== LOC100524873, Cytochrome b-c1 complex subunit 6 in Sus scrofa ==

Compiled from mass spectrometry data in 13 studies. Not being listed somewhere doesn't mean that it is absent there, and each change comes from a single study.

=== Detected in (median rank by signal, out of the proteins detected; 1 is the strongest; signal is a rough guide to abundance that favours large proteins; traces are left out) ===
* skeletal muscle; rank 86 of 780 (1 study)
* liver; rank 260 of 5600 (1 study)
* heart left ventricle; rank 180 of 1300 (1 study)
* distal colon; rank 400 of 3200 (1 study)
* sperm; rank 310 of 1800 (1 study)
* sperm; rank 330 of 1700 (1 study)
* proximal colon; rank 580 of 3500 (1 study)
* duodenum; rank 590 of 3500 (1 study)
* lung; rank 730 of 4600 (1 study)
* skeletal muscle; rank 370 of 730 (1 study)
* glomerulus; rank 610 of 1400 (1 study)
* stomach pylorus; rank 1100 of 3000 (1 study)
* cecum; rank 1200 of 3500 (1 study)
* endometrium; rank 1800 of 5100 (1 study)
* airway leukocytes; rank 1300 of 2400 (1 study)
* granulosa cells; rank 2000 of 4300 (1 study)
* lung; rank 2100 of 4200 (2 studies, 1500 to 2700)
* stomach fundus; rank 1600 of 2400 (1 study)
* lung lower lobe; rank 1800 of 3200 (1 study)
* lung upper lobe; rank 1800 of 2900 (1 study)
* ileum; rank 1900 of 3300 (1 study)

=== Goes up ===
* lung biopsies of anaesthetised Yorkshire pigs | endpoint after lavage and harmful ventilation vs before injury | 5.4-fold (n=2)